## Proteins detected in mouse skeletal muscle from control and muscle-specific Tsc1-knockout mice [1-422 of 3801]

Skeletal muscle from mice lacking Tsc1 in muscle fibres, together with littermate controls, was digested, labelled with isobaric tags, pooled and analysed by LC-MS/MS. Tsc1 is part of the TSC complex that restrains mTORC1. Deleting it keeps mTORC1 permanently active, which in fast-twitch muscles paradoxically causes atrophy through activation of the ubiquitin–proteasome system.

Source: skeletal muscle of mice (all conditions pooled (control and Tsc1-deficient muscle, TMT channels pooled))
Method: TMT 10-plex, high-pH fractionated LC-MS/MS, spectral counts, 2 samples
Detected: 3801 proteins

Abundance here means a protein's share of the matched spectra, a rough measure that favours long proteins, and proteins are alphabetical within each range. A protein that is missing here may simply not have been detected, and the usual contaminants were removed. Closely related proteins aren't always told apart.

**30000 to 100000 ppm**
Myh1
Ttn

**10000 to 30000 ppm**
Acta1
Myh7

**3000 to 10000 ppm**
Aco2
Actn2
Aldoa
Atp2a1
Atp2a2
Atp5f1a
Atp5f1b
Ckm
Ckmt2
Des
Eno3
Flnc
Gapdh
Mb
Myh2
Myl1
Myl11
Myl2
Myl3
Myom1
Neb
Obscn
Pkm
Plec
Pygm
Ryr1
Slc25a4
Tnnc2
Tpm1
Tpm2

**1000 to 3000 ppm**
Acaa2
Acadl
Acadvl
Acat1
Acsl1
Actn3
Adss1
Ahnak
Ak1
Anxa6
Atp1a2
Atp5po
Ca3
Casq1
Clip1
Cltc
Cmya5
Col12a1
Col1a1
Col1a2
Cpt1b
Cryab
Cs
Dmd
Dync1h1
Eef1a2
Eef2
Eif3a
Eprs1
Etfa
Etfdh
Fabp3
Fbn1
Fh
Fhl1
Flna
Got1
Got2
Gpi
Hadha
Hadhb
Hba
Hk2
Hsp90ab1
Hspa4
Hspa5
Hspa8
Hspa9
Hspd1
Hspg2
Idh2
Idh3a
Immt
Klhl41
Lama2
Lamb1
Lamb2
Lamc1
Ldb3
Ldha
Ldhb
Lmcd1
Lmna
Lrpprc
Map4
Mdh1
Mdh2
Mtco2
Myh4
Myh9
Myl6b
Myom3
Myot
Myoz1
Myoz2
Naca
Ndufs1
Ndufv1
Nnt
Nrap
Ogdh
Oxct1
Pdha1
Pdhb
Pfkm
Pgam2
Pgk1
Pgm1
Pvalb
Sdha
Slc25a12
Speg
Sptan1
Sptb
Sptbn1
Srl
Sucla2
Synpo2
Tf
Tln1
Tnnc1
Tnni1
Tnni2
Tnnt1
Tnnt3
Tpi1
Tpm3
Trim72
Tuba1b
Tubb4b
Uba1
Ugp2
Uqcrc1
Uqcrc2
Vcl
Vcp
Vdac1
Vim
Xirp1
Xirp2

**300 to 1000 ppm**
Aars1
Ablim1
Acacb
Acadm
Acads
Acot2
Actg1
Actn1
Actn4
Afg3l2
Aifm1
Akr1b1
Aldh2
Aldh4a1
Aldh6a1
Ampd1
Ankrd2
Anxa11
Anxa2
Anxa4
Anxa5
Apoa1
Apobec2
Atic
Atp1a1
Atp1b1
Atp5f1c
Atp5me
Atp5pb
Atp5pd
Atp5pf
Bag3
Bdh1
Bgn
Bin1
C3
Cacna1s
Cacna2d1
Cand2
Canx
Cap2
Capn1
Casq2
Cat
Cavin1
Cct2
Cct3
Cct8
Ckap4
Col6a1
Col6a2
Col6a3
Coq8a
Coq9
Cox4i1
Cox5a
Cox5b
Cpt2
Crat
Csrp3
Ctsd
Cyc1
Cycs
Dars1
Dbt
Dcn
Dctn1
Ddb1
Ddx3y
Decr1
Dlat
Dld
Dlst
Dnaja4
Dnm1l
Dpp3
Dpysl2
Dst
Dysf
Ech1
Echs1
Eci1
Ecpas
Eef1g
Ehbp1l1
Ehd2
Ehd4
Eif4a2
Eif4g1
Eno1
Ephx2
Etfb
Fabp4
Fasn
Fga
Flnb
Fmod
Fn1
Gatd3
Gdi2
Glud1
Gpd1
Gpd2
Gsn
Gstm1
Gstm2
Gsto1
Gys1
H1-2
H2ax
H2bc4
H4c1
Hadh
Hibch
Hnrnpa2b1
Hnrnpk
Hpx
Hsp90b1
Hspa1b
Hspb1
Hspb6
Hspb7
Huwe1
Idh1
Idh3g
Ipo5
Ivd
Jph1
Jph2
Kif5b
Klhl40
Kpnb1
Ktn1
Lap3
Letm1
Lgals1
Limch1
Lmnb1
Lonp1
Lum
Mmut
Mpi
Msn
Mthfd1
Mvp
Mybpc1
Mybpc2
Myh10
Myh11
Myh14
Myh3
Myo18a
Myo1c
Myom2
Mypn
Nampt
Ncl
Ndrg2
Ndufa10
Ndufa13
Ndufa7
Ndufa8
Ndufa9
Ndufb10
Ndufb7
Ndufs2
Ndufs3
Ndufv2
Nid1
Nipsnap2
Nme1
Nme2
Npepps
Nt5c3a
Opa1
Oplah
P4hb
Pacsin3
Park7
Pc
Pcca
Pccb
Pdcd6ip
Pdia3
Pdlim1
Pdlim3
Pdlim5
Pdpr
Phb1
Phb2
Plin4
Postn
Ppia
Ppp1r12b
Ppp1r3a
Ppp2r1a
Prdx1
Prdx2
Prdx5
Prdx6
Prelp
Prep
Prkar2a
Prx
Psmc1
Psmc2
Psmc3
Psmc5
Psmd1
Psmd11
Psmd2
Pzp
Rdx
Rnh1
Rpl4
Rpl6
Rpn1
Rps10
Rps27a
Rps3
Rps4x
Rrbp1
Rtn4
Samm50
Sdhb
Selenbp1
Serbp1
Serpina1e
Serpina3k
Serpinb6
Slc25a11
Slc25a3
Slmap
Smtnl1
Smyd1
Snta1
Sod1
Sod2
Sorbs1
Stip1
Suclg1
Svil
Synm
Synpo2l
Tfrc
Tgm2
Thbs4
Tln2
Tmod4
Tpp2
Tpt1
Trdn
Tufm
Txlnb
Ubr4
Unc45b
Uqcrb
Uqcrfs1
Uso1
Vdac2
Vdac3
Vps35
Vwa8
Wdr1
Ywhae
Ywhag
Ywhah
Ywhaz

The top of the list is the contractile machinery and muscle energy metabolism: sarcomeric myosins, actin, tropomyosins, creatine kinase, SERCA pumps and mitochondrial ATP synthase. Slow (Myh7) and fast (Myh1, Myh2) myosin heavy chains both rank high, consistent with a mixed-fibre muscle. Ranking by spectral counts favours very large proteins such as titin, nebulin and obscurin.